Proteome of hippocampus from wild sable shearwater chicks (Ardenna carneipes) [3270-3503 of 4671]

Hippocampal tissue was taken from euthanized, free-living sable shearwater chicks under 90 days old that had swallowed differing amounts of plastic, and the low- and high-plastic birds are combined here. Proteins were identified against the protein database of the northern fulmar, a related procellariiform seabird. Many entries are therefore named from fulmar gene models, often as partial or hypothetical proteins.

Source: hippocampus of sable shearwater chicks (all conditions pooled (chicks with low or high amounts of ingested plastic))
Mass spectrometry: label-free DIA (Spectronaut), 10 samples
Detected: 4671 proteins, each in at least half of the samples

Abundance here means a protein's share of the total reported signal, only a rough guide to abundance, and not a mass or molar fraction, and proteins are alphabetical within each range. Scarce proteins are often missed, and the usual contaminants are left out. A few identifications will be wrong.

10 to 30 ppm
KFV89031.1 – Acid ceramidase, partial
KFV89129.1 – Transforming growth factor-beta receptor-associated protein 1, partial
KFV89259.1 – DNA polymerase beta, partial
KFV89315.1 – Mitochondrial folate transporter/carrier, partial
KFV89325.1 – Elongator complex protein 3, partial
KFV89372.1 – Lysosomal acid phosphatase, partial
KFV89377.1 – Trafficking protein particle complex subunit 11, partial
KFV89510.1 – Pseudouridylate synthase 7, partial
KFV89618.1 – MKL/myocardin-like 2, partial
KFV89742.1 – hypothetical protein N327_00496, partial
KFV89790.1 – Ectonucleoside triphosphate diphosphohydrolase 1, partial
KFV89838.1 – Meiosis arrest female protein 1
KFV90271.1 – hypothetical protein N327_00515
KFV90290.1 – Reactive oxygen species modulator 1
KFV90377.1 – Mitofusin-1
KFV90395.1 – Phosphorylated adapter RNA export protein, partial
KFV90513.1 – Hyccin
KFV90894.1 – Potassium voltage-gated channel subfamily D member 3
KFV90926.1 – Protein TMED8, partial
KFV91003.1 – Transportin-1, partial
KFV91263.1 – DnaJ subfamily B member 14, partial
KFV91274.1 – Erlin-2, partial
KFV91290.1 – hypothetical protein N327_10883, partial
KFV91393.1 – RB1-inducible coiled-coil protein 1, partial
KFV91401.1 – COMM domain-containing protein 6, partial
KFV91414.1 – 5'-3' exoribonuclease 2, partial
KFV91508.1 – Adapter molecule crk, partial
KFV91564.1 – Neuroendocrine convertase 1, partial
KFV92003.1 – Thioredoxin domain-containing protein 12, partial
KFV92072.1 – Protein mago nashi 2, partial
KFV92131.1 – D-tyrosyl-tRNA(Tyr) deacylase 1, partial
KFV92215.1 – Phosphatidylserine decarboxylase proenzyme, partial
KFV92987.1 – 16 kDa beta-galactoside-binding lectin, partial
KFV93030.1 – DCN1-like 1, partial
KFV93035.1 – Protein SEC13, partial
KFV93062.1 – Peptidyl-prolyl cis-trans isomerase G, partial
KFV93126.1 – Transmembrane emp24 domain-containing protein 2, partial
KFV93228.1 – NADH dehydrogenase (ubiquinone) complex I, assembly factor 6, partial
KFV93898.1 – Regulating synaptic membrane exocytosis protein 4, partial
KFV94096.1 – Coiled-coil domain-containing protein 28A, partial
KFV94149.1 – 2',5'-phosphodiesterase 12, partial
KFV94454.1 – Immunoglobulin-like domain-containing receptor 2, partial
KFV94562.1 – Protein angel 2
KFV94617.1 – RUN and FYVE domain-containing protein 2, partial
KFV94660.1 – Serine/threonine-protein phosphatase 6 catalytic subunit, partial
KFV94678.1 – Uncharacterized protein C17orf62
KFV94763.1 – Palladin, partial
KFV95048.1 – Calcium-regulated heat stable protein 1
KFV95194.1 – Pleiotropic regulator 1, partial
KFV95224.1 – Translation initiation factor eIF-2B subunit beta, partial
KFV95389.1 – Protein kinase C iota type, partial
KFV95540.1 – Ubiquitin-like-conjugating enzyme ATG3, partial
KFV95585.1 – Vesicle transport protein SEC20, partial
KFV95670.1 – Membrane protein MLC1
KFV95692.1 – ATP-dependent RNA helicase DHX29, partial
KFV95712.1 – Transient receptor potential cation channel subfamily M member 1, partial
KFV95717.1 – Protein zyg-11 B, partial
KFV95739.1 – WD repeat-containing protein 91, partial
KFV95767.1 – Isochorismatase domain-containing protein 1, partial
KFV95777.1 – Alpha/beta hydrolase domain-containing protein 17C
KFV96290.1 – Sulfate anion transporter 1, partial
KFV96307.1 – Long-chain-fatty-acid--CoA ligase 6, partial
KFV96342.1 – Leucine-rich repeat-containing protein 57
KFV96586.1 – Erythrocyte band 7 integral membrane protein, partial
KFV96682.1 – Conserved oligomeric Golgi complex subunit 5, partial
KFV96818.1 – Cell adhesion molecule 2, partial
KFV96826.1 – Calcineurin B homologous protein 1, partial
KFV97165.1 – FAS-associated factor 1, partial
KFV97257.1 – Transmembrane protein 68
KFV97292.1 – Plexin-A4, partial
KFV97496.1 – putative acyl-CoA dehydrogenase 6, partial
KFV97519.1 – hypothetical protein N327_13567, partial
KFV97753.1 – Signal transducing adapter molecule 1, partial
KFV97813.1 – Eukaryotic translation initiation factor 3 subunit F, partial
KFV97908.1 – DnaJ subfamily B member 12, partial
KFV98285.1 – Insulin receptor, partial
KFV98537.1 – hypothetical protein N327_05999, partial
KFV98742.1 – Filamin A-interacting protein 1-like, partial
KFV98886.1 – U6 snRNA-associated Sm-like LSm3, partial
KFV98948.1 – Zinc finger FYVE domain-containing protein 21, partial
KFV99610.1 – Signal-induced proliferation-associated 1-like 2, partial
KFV99651.1 – Phosphatidylinositol 3,4,5-trisphosphate-dependent Rac exchanger 1 protein, partial
KFV99798.1 – Solute carrier family 25 member 39, partial
KFV99884.1 – putative C-mannosyltransferase DPY19L1, partial
KFW00206.1 – hypothetical protein N327_07560
KFW00274.1 – Calcium/calmodulin-dependent 3',5'-cyclic nucleotide phosphodiesterase 1C, partial
KFW00346.1 – Corticotropin-releasing factor receptor 2, partial
KFW00371.1 – hypothetical protein N327_10687, partial
KFW00488.1 – Neuropathy target esterase, partial
KFW00990.1 – Protein LSM14 A, partial
KFW01039.1 – ATP-binding cassette sub-family G member 4, partial
KFW01090.1 – Protein NipSnap 3A, partial
KFW01239.1 – WD repeat-containing protein 5
KFW01490.1 – DnaJ subfamily C member 27, partial
KFW01533.1 – Glycoprotein endo-alpha-1,2-mannosidase, partial
KFW02018.1 – UAP56-interacting factor, partial
KFW02289.1 – Ran-binding protein 9, partial
KFW02521.1 – TBC1 domain family member 9, partial
KFW02571.1 – hypothetical protein N327_13673, partial
KFW02628.1 – MAP kinase-activated protein kinase 3
KFW02685.1 – Ubiquilin-4, partial
KFW02738.1 – UDP-glucose 6-dehydrogenase
KFW02786.1 – Testin, partial
KFW02854.1 – Vam6/Vps39-like, partial
KFW02979.1 – Leucine zipper transcription factor-like 1, partial
KFW03620.1 – tRNA (guanine(10)-N2)-methyltransferase, partial
KFW03629.1 – Nuclear pore complex protein Nup155, partial
KFW04104.1 – Protein sel-1 1, partial
KFW04183.1 – D-aspartate oxidase
KFW04780.1 – Cochlin, partial
KFW05997.1 – Hamartin
KFW06003.1 – 1-phosphatidylinositol 4,5-bisphosphate phosphodiesterase gamma-1, partial
KFW06025.1 – Rapamycin-insensitive companion of mTOR, partial
KFW06295.1 – WD repeat-containing protein mio
KFW06406.1 – Inactive rhomboid protein 1, partial
KFW06765.1 – hypothetical protein N327_08177, partial
KFW06800.1 – SET and MYND domain-containing protein 5, partial
KFW07068.1 – Laminin subunit beta-1, partial
KFW07980.1 – Proteasome inhibitor PI31 subunit, partial
KFW08268.1 – Poly(U)-binding-splicing factor PUF60, partial
KFW08985.1 – Myocyte-specific enhancer factor 2A, partial
KFW09086.1 – Leucine-rich repeat transmembrane protein FLRT2
KFW09140.1 – Lathosterol oxidase, partial
KFW09159.1 – AP-3 complex subunit beta-1, partial
KFW09432.1 – Phosphoglucomutase-2, partial
KFW09901.1 – Pre-mRNA-splicing factor RBM22, partial
KFW09917.1 – Ubiquitin conjugation factor E4 A, partial
KFW10746.1 – Potassium voltage-gated channel subfamily KQT member 3, partial
KFW10844.1 – 1-acyl-sn-glycerol-3-phosphate acyltransferase delta, partial
KFW10847.1 – Ubiquitin-protein ligase E3C, partial
KFW10984.1 – Phospholysine phosphohistidine inorganic pyrophosphate phosphatase, partial
KFW11099.1 – WD repeat-containing protein C2orf44
KFW11234.1 – DNA methyltransferase 1-associated protein 1, partial
KFW11329.1 – Hyaluronan and proteoglycan link protein 1
KFW11810.1 – putative C-mannosyltransferase DPY19L3
KFW12183.1 – TRMT1-like, partial
KFW12316.1 – Epoxide hydrolase 4, partial
KFW12498.1 – hypothetical protein N327_07754, partial
XP_009570424.1 – splicing factor 3A subunit 1, partial
XP_009570526.1 – protocadherin gamma-C5, partial
XP_009570678.1 – chloride channel CLIC-like protein 1
XP_009570701.1 – beta-parvin isoform X1
XP_009571044.1 – protein SON-like, partial
XP_009571162.1 – junctophilin-3-like, partial
XP_009571328.1 – glutamine--fructose-6-phosphate aminotransferase
XP_009571428.1 – neuroblast differentiation-associated protein AHNAK-like, partial
XP_009571466.1 – LOW QUALITY PROTEIN: protein transport protein Sec24B
XP_009571599.1 – uridine phosphorylase 1 isoform X1
XP_009571772.1 – tubulin-specific chaperone E-like, partial
XP_009572172.1 – regulating synaptic membrane exocytosis protein 2-like
XP_009572235.1 – brevican core protein-like, partial
XP_009572528.1 – BDNF/NT-3 growth factors receptor-like, partial
XP_009572748.1 – spectrin beta chain, non-erythrocytic 4-like, partial
XP_009572769.1 – metastasis-associated protein MTA1-like
XP_009572784.1 – protein furry homolog, partial
XP_009572841.1 – disheveled-associated activator of morphogenesis 1, partial
XP_009572961.1 – calcium-transporting ATPase type 2C member 1 isoform X1
XP_009573099.1 – translation initiation factor eIF-2B subunit alpha
XP_009573356.1 – solute carrier family 13 member 3 isoform X1
XP_009573573.1 – rab GTPase-activating protein 1-like, isoform 10
XP_009573671.1 – LOW QUALITY PROTEIN: calpain-1 catalytic subunit-like, partial
XP_009573826.1 – OTU domain-containing protein 6B
XP_009573964.1 – probable E3 ubiquitin-protein ligase HERC4
XP_009574130.1 – LOW QUALITY PROTEIN: R3H domain-containing protein 2
XP_009574248.1 – TBC domain-containing protein kinase-like protein, partial
XP_009574255.1 – required for meiotic nuclear division protein 1 homolog, partial
XP_009574339.1 – bcl-2-like protein 13
XP_009574616.1 – coiled-coil and C2 domain-containing protein 1B
XP_009574726.1 – LIM zinc-binding domain-containing Nebulette-like, partial
XP_009574825.1 – LOW QUALITY PROTEIN: uncharacterized protein KIAA0195 homolog, partial
XP_009574939.1 – rap guanine nucleotide exchange factor 6-like
XP_009575204.1 – SNF-related serine/threonine-protein kinase, partial
XP_009575298.1 – lamin-B1-like, partial
XP_009575418.1 – ryanodine receptor 2-like, partial
XP_009575518.1 – LOW QUALITY PROTEIN: PX domain-containing protein kinase-like protein, partial
XP_009575692.1 – tau-tubulin kinase 1-like, partial
XP_009575734.1 – calsyntenin-3
XP_009575767.1 – tumor protein D53 isoform X1
XP_009575866.1 – LOW QUALITY PROTEIN: mitochondrial thiamine pyrophosphate carrier
XP_009575872.1 – NADH dehydrogenase
XP_009575875.1 – LOW QUALITY PROTEIN: polymerase delta-interacting protein 3, partial
XP_009576467.1 – E3 ubiquitin-protein ligase MYCBP2-like, partial
XP_009576599.1 – E3 ubiquitin-protein ligase TRIP12, partial
XP_009576764.1 – LOW QUALITY PROTEIN: leucine zipper putative tumor suppressor 1
XP_009576766.1 – signal recognition particle 19 kDa protein
XP_009577486.1 – synaptic vesicle 2-related protein
XP_009577534.1 – methionine aminopeptidase 2
XP_009577888.1 – neurexin-1-like, partial
XP_009577900.1 – beta-2-glycoprotein 1-like
XP_009578319.1 – peptidyl-glycine alpha-amidating monooxygenase-like, partial
XP_009578725.1 – hydroxymethylglutaryl-CoA synthase, cytoplasmic
XP_009578864.1 – huntingtin-like, partial
XP_009578907.1 – LOW QUALITY PROTEIN: smith-Magenis syndrome chromosomal region candidate gene 8 protein
XP_009578958.1 – LOW QUALITY PROTEIN: protein argonaute-2
XP_009579314.1 – Golgi integral membrane protein 4-like
XP_009579483.1 – membrane-associated guanylate kinase, WW and PDZ domain-containing protein 1-like, partial
XP_009579706.1 – transforming acidic coiled-coil-containing protein 2, partial
XP_009579839.1 – lamin-B1-like, partial
XP_009580944.1 – ATP-dependent (S)-NAD(P)H-hydrate dehydratase {ECO:0000255
XP_009581207.1 – LOW QUALITY PROTEIN: protein PRRC2B-like
XP_009581350.1 – cadherin-10-like, partial
XP_009581415.1 – TBC1 domain family member 5-like, partial
XP_009581640.1 – LOW QUALITY PROTEIN: cationic amino acid transporter 3
XP_009581688.1 – ATP-binding cassette sub-family B member 6, mitochondrial, partial
XP_009582124.1 – protein canopy homolog 3-like, partial
XP_009582486.1 – transcriptional regulator ATRX-like, partial
XP_009582534.1 – endoribonuclease Dicer-like, partial
XP_009582690.1 – dystonin-like, partial
XP_009583209.1 – ras-specific guanine nucleotide-releasing factor RalGPS1-like
XP_009583318.1 – proteasome activator complex subunit 4
XP_009583405.1 – junctophilin-3-like, partial
XP_009583628.1 – OTU domain-containing protein 7A-like, partial
XP_009583642.1 – peroxiredoxin-4, partial
XP_009583718.1 – mothers against decapentaplegic homolog 2 isoform X1
XP_009583872.1 – protein tyrosine phosphatase type IVA 1-like, partial
XP_009584048.1 – adenylate cyclase type 1-like
XP_009584061.1 – calcium uptake protein 3, mitochondrial-like
XP_009584307.1 – GDNF family receptor alpha-1
XP_009584448.1 – LOW QUALITY PROTEIN: bis(5'-nucleosyl)-tetraphosphatase
XP_009584466.1 – tetratricopeptide repeat protein 1, partial
XP_009584537.1 – kynurenine/alpha-aminoadipate aminotransferase, mitochondrial isoform X2
XP_009584694.1 – insulin receptor-like, partial
XP_009584710.1 – LOW QUALITY PROTEIN: ankyrin repeat and KH domain-containing protein 1-like, partial
XP_009584890.1 – WW domain-binding protein 11
XP_009584934.1 – protein KIBRA
XP_009584961.1 – SUN domain-containing protein 1, partial
XP_009585099.1 – ovarian cancer-associated gene 2 protein, partial
XP_009585211.1 – calmin, partial
XP_009585764.1 – solute carrier family 12 member 7-like, partial
XP_009585975.1 – neurotensin/neuromedin N
XP_009586087.1 – glia maturation factor beta
XP_009586318.1 – serine/threonine-protein phosphatase with EF-hands 1, partial
XP_009586322.1 – RB1-inducible coiled-coil protein 1-like, partial
XP_009586508.1 – nectin-3